## cat-3 – Catalase-3, Neurospora crassa

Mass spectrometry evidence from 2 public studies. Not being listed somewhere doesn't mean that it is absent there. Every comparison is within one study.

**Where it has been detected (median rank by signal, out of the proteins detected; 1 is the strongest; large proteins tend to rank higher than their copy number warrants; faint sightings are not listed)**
mycelium — #100 of 3600 (1 study)
cultured cells — #340 of 3600 (1 study)
conidia — #580 of 3600 (1 study)